Title: CHRAC1, Chromatin accessibility complex protein 1, Homo sapiens (entries 1 to 178 of 357)

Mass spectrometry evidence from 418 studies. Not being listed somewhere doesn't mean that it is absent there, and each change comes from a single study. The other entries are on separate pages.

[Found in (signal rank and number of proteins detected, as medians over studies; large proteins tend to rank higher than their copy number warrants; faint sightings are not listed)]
* blastocyst	no. 1000 of 5800 (1 study)
* MEG-01 cells	no. 1200 of 7400 (1 study)
* HCT-15 cells	no. 1100 of 5900 (2 studies, 350 to 1900)
* BEAS-2B cells	no. 790 of 2500 (1 study)
* HCC1937 cells	no. 1000 of 4100 (1 study)
* LP-1 cells	no. 1500 of 8100 (1 study)
* H1299 cells	no. 1400 of 5900 (2 studies, 590 to 2100)
* MV4-11 cells	no. 1500 of 6700 (5 studies, 560 to 3400)
* OVCAR-8 cells	no. 1400 of 6000 (1 study)
* BT-20 cells	no. 1200 of 4000 (1 study)
* vertebra bone marrow	no. 1400 of 5400 (1 study)
* 22Rv1 cells	no. 1400 of 5400 (6 studies, 560 to 4800)
* SW1463 cells	no. 1800 of 8600 (1 study)
* K029A cells	no. 1600 of 6300 (1 study)
* NCI-H23 cells	no. 1500 of 5400 (2 studies, 840 to 2100)
* HT-29 cells	no. 1800 of 8300 (4 studies, 1300 to 2000)
* medulloblastoma tumor	no. 1900 of 8300 (1 study)
* SK-N-BE(2)-C cells	no. 1500 of 4700 (1 study)
* U2OS cells	no. 1800 of 6700 (9 studies, middle half 1400 to 2500)
* CD4+ CAR-T cells	no. 1600 of 5100 (1 study)
* PSN1 cells	no. 2200 of 8900 (1 study)
* Flp-In 293 cells	no. 2000 of 7700 (1 study)
* pelvis bone marrow	no. 1700 of 5500 (1 study)
* CD8+ CAR-T cells	no. 1900 of 6400 (1 study)
* vertebra	no. 1800 of 5700 (1 study)
* lung adenocarcinoma cells	no. 2000 of 7100 (2 studies, 1200 to 2800)
* VL-17A cells	no. 1900 of 6100 (1 study)
* EA.hy926 cells	no. 2100 of 7900 (2 studies, 1800 to 2500)
* MDA-MB-415 cells	no. 1500 of 4000 (1 study)
* H441 cells	no. 2200 of 7700 (2 studies, 1500 to 2900)
* A2780 cells	no. 2100 of 7300 (3 studies, 1600 to 2800)
* aortic endothelial cells	no. 2300 of 8600 (1 study)
* lymphoma cell lines	no. 2400 of 9100 (1 study)
* colon cancer cells	no. 2100 of 6100 (1 study)
* 1321N1 cells	no. 2700 of 11000 (1 study)
* neural progenitor cells	no. 2200 of 7300 (3 studies, 1900 to 2300)
* ALL-SIL cells	no. 1500 of 3300 (1 study)
* Jurkat cells	no. 2100 of 6000 (12 studies, middle half 1500 to 2900)
* brain endothelial cells	no. 2500 of 8500 (1 study)
* DLD-1 cells	no. 2100 of 6400 (4 studies, 1600 to 3600)
* HSC-6 cells	no. 1500 of 3200 (1 study)
* HEL cells	no. 2000 of 5500 (1 study)
* MD55A3 cells	no. 2400 of 7700 (1 study)
* OPM-2 cells	no. 2500 of 8100 (1 study)
* iPSC-derived macrophages	no. 2300 of 7200 (2 studies, 1900 to 2700)
* IMR-90 cells	no. 2400 of 7500 (1 study)
* PC-3 cells	no. 2400 of 7200 (6 studies, 1100 to 4300)
* Panc-1 cells	no. 2400 of 7200 (4 studies, 1800 to 2900)
* PEO1 cells	no. 2200 of 6300 (1 study)
* SCC-25 cells	no. 1600 of 3300 (1 study)
* telencephalic organoids	no. 2200 of 5900 (1 study)
* EBC-1 cells	no. 2000 of 5000 (2 studies, 1300 to 2600)
* imBMEP-A cells	no. 1700 of 3500 (1 study)
* kidney endothelial cells	no. 2600 of 8500 (1 study)
* MOLM-13 cells	no. 2500 of 7600 (2 studies, 1700 to 3300)
* HEK293T cells	no. 2300 of 6000 (20 studies, middle half 1600 to 2700)
* HAP1 cells	no. 2500 of 7100 (8 studies, middle half 1900 to 3600)
* HMC3 cells	no. 2600 of 8100 (2 studies, 1700 to 3600)
* ES-2 cells	no. 2000 of 4800 (1 study)
* QBI-293 cells	no. 2500 of 7000 (1 study)
* HPB-ALL cells	no. 1700 of 3200 (1 study)
* colon organoids	no. 2600 of 7500 (1 study)
* SW620 cells	no. 2500 of 6700 (4 studies, 1900 to 4100)
* SK-N-BE(2) cells	no. 2500 of 6600 (2 studies, 1100 to 3900)
* OVCAR-3 cells	no. 2800 of 8700 (2 studies, 1700 to 3900)
* KM12SM cells	no. 2500 of 6700 (1 study)
* RD cells	no. 2700 of 7700 (2 studies, 2200 to 3200)
* BT-549 cells	no. 2600 of 7000 (1 study)
* MM.1S cells	no. 2600 of 6800 (5 studies, 1700 to 5300)
* T24 cells	no. 2800 of 7700 (2 studies, 1900 to 3600)
* SUP-T1 cells	no. 1600 of 2700 (2 studies, 1200 to 2100)
* SaOS-2 cells	no. 2300 of 5400 (2 studies, 550 to 4100)
* lung endothelial cells	no. 2900 of 8500 (1 study)
* HEK293T cells (Homo sapiens with Severe acute respiratory syndrome coronavirus 2)	no. 2300 of 5200 (1 study)
* prostate cancer cells	no. 2900 of 8400 (2 studies, 1400 to 4400)
* BT-474 cells	no. 2800 of 8000 (2 studies, 2400 to 3300)
* articular chondrocytes	no. 2700 of 7200 (1 study)
* monocytes	no. 2000 of 3900 (1 study)
* K562 cells	no. 2700 of 6900 (14 studies, middle half 2300 to 3900)
* AML cells	no. 2500 of 6000 (3 studies, 1100 to 3800)
* LX-2 cells	no. 2800 of 7300 (2 studies, 2200 to 3400)
* KARPAS-45 cells	no. 1900 of 3400 (1 study)
* skull bone marrow	no. 2200 of 4300 (1 study)
* MIA PaCa-2 cells	no. 2700 of 6900 (4 studies, 1700 to 4600)
* CD4+ T cells	no. 2900 of 7700 (2 studies, 2400 to 3400)
* U-87 MG cells	no. 3000 of 7900 (2 studies, 1500 to 4400)
* HT-1080 cells	no. 2800 of 6900 (2 studies, 2100 to 3500)
* skull	no. 2400 of 5100 (1 study)
* HepG2 cells	no. 2900 of 7400 (12 studies, middle half 2200 to 3800)
* BE(2)-C cells	no. 2500 of 5400 (2 studies, 2000 to 3000)
* CCRF-CEM cells	no. 2000 of 3600 (1 study)
* KM12 cells	no. 2800 of 6700 (1 study)
* melanoma cells	no. 2700 of 6100 (2 studies, 2500 to 2800)
* neuroblastoma cells	no. 2100 of 3800 (1 study)
* 143B cells	no. 2300 of 4500 (1 study)
* COR-L24 cells	no. 3100 of 8500 (1 study)
* MDA-MB-231 cells	no. 2400 of 5100 (15 studies, middle half 2200 to 3100)
* HMy2.C1R cells	no. 3000 of 7700 (1 study)
* HEK293 cells	no. 2900 of 7100 (26 studies, middle half 2200 to 3400)
* cardiac endothelial cells	no. 3200 of 8400 (1 study)
* H4 neuroglioma cells	no. 2000 of 3500 (1 study)
* DU145 cells	no. 2700 of 6200 (2 studies, 1800 to 3700)
* A549 cells	no. 3000 of 7400 (12 studies, middle half 2500 to 3600)
* HCT116 cells	no. 2700 of 6000 (17 studies, middle half 2200 to 3700)
* OV81.2 cells	no. 3000 of 7200 (1 study)
* LOUCY cells	no. 2100 of 3600 (1 study)
* HaCaT cells	no. 3300 of 9000 (2 studies, 1800 to 4800)
* MCF10A cells	no. 3000 of 7300 (4 studies, 2100 to 4200)
* HEK293 Flp-In cells	no. 3300 of 8400 (1 study)
* liver endothelial cells	no. 3300 of 8400 (1 study)
* KURAMOCHI cells	no. 2500 of 5100 (1 study)
* T47D cells	no. 2700 of 5900 (3 studies, 1600 to 2800)
* pancreas	no. 2800 of 6200 (1 study)
* AC16 cells	no. 2900 of 6500 (2 studies, 2400 to 3400)
* THP-1 macrophages	no. 2500 of 4800 (4 studies, 1200 to 3300)
* MelJuSo cells	no. 3000 of 6700 (1 study)
* HK-2 cells	no. 2500 of 4600 (2 studies, 2100 to 2900)
* SIG-M5 cells	no. 2800 of 5800 (1 study)
* THP-1 cells	no. 2700 of 5400 (8 studies, middle half 2000 to 3300)
* OV231 cells	no. 3100 of 7200 (1 study)
* pelvis	no. 2700 of 5400 (1 study)
* blood outgrowth endothelial cells	no. 3400 of 8300 (1 study)
* peripheral blood AML blasts	no. 2800 of 5500 (1 study)
* PEER cells	no. 2200 of 3400 (1 study)
* A549 cells (Homo sapiens with Human adenovirus C serotype 5)	no. 2800 of 5600 (1 study)
* monocyte-derived macrophages	no. 2800 of 5900 (3 studies, 2100 to 3900)
* CD34+ bone marrow cells	no. 2400 of 4100 (1 study)
* peripheral blood leukemia cells	no. 2800 of 5600 (3 studies, 2700 to 2800)
* HUVEC	no. 3500 of 8900 (2 studies, 2900 to 4200)
* T-REx-293 cells	no. 3100 of 7100 (2 studies, 3100 to 3200)
* P12-ICHIKAWA cells	no. 2200 of 3300 (1 study)
* HSB-2 cells	no. 2200 of 3300 (1 study)
* induced pluripotent stem cells	no. 3300 of 7900 (7 studies, 1900 to 5500)
* microglia	no. 3200 of 7200 (1 study)
* EGI-1 cells	no. 2900 of 5800 (1 study)
* CaOV3 cells	no. 2700 of 5000 (1 study)
* Caco-2 cells	no. 2500 of 4400 (2 studies, 1900 to 3200)
* mammary epithelial and breast cancer cell lines	no. 2600 of 4300 (1 study)
* medulloblastoma	no. 3400 of 7700 (2 studies, 1800 to 5000)
* OVSAHO cells	no. 2800 of 5000 (1 study)
* HEL92.1.7 cells	no. 3000 of 5800 (1 study)
* SCaBER cells	no. 2900 of 5400 (1 study)
* HUVEC-CS cells	no. 3000 of 5900 (1 study)
* MCF-7 cells	no. 2900 of 5400 (14 studies, middle half 2200 to 3100)
* skin tumor	no. 3200 of 6500 (1 study)
* A549 cells (Homo sapiens with Influenza A virus)	no. 3400 of 7300 (2 studies, 3300 to 3500)
* KMS-34 cells	no. 2700 of 4700 (1 study)
* Huh7 cells	no. 3600 of 8200 (5 studies, 2100 to 6500)
* OCI-AML5 cells	no. 3100 of 5900 (1 study)
* colorectal tumor	no. 4000 of 10000 (1 study)
* iPSC-derived cardiomyocytes	no. 4200 of 11000 (1 study)
* CD34+ hematopoietic stem/progenitor cells	no. 3300 of 7000 (1 study)
* HMEC-1 cells	no. 2300 of 3300 (1 study)
* LM3 cells	no. 2900 of 5300 (1 study)
* ovarian tumor	no. 3600 of 8100 (2 studies, 3100 to 4200)
* rectal cancer	no. 2600 of 4000 (1 study)
* RKO cells	no. 3200 of 6300 (4 studies, 1200 to 3600)
* NCI-H660 cells	no. 4000 of 9500 (1 study)
* breast	no. 3500 of 7300 (1 study)
* A375 cells	no. 3200 of 6100 (8 studies, middle half 2600 to 3300)
* neutrophils	no. 2900 of 5000 (1 study)
* trophectoderm-like cells	no. 3800 of 8600 (1 study)
* AML blasts	no. 2900 of 5000 (1 study)
* RS4;11 cells	no. 3100 of 5800 (1 study)
* SW480 cells	no. 3700 of 8200 (4 studies, 3000 to 4600)
* Huh7 xenograft tumor (Homo sapiens with Mus musculus)	no. 2700 of 4400 (1 study)
* LNCaP cells	no. 3300 of 6300 (2 studies, 2500 to 4000)
* blood neutrophils	no. 2600 of 4000 (1 study)
* skin organoid epidermis	no. 3500 of 7100 (1 study)
* 293T cells (Homo sapiens with Severe acute respiratory syndrome coronavirus 2)	no. 3600 of 7600 (1 study)
* 293T cells	no. 3700 of 7600 (1 study)
* Ramos cells	no. 2800 of 4500 (3 studies, 2700 to 3100)
* transplanted colon organoids	no. 2900 of 4700 (1 study)
* NIH:OVCAR-3 cells	no. 3000 of 4900 (1 study)
* PL-21 cells	no. 3200 of 5700 (1 study)
* A549-ACE2 cells (Homo sapiens with Severe acute respiratory syndrome coronavirus 2)	no. 3100 of 5200 (1 study)
* A375R cells	no. 3200 of 5600 (1 study)
* EOL-1 cells	no. 3300 of 5900 (1 study)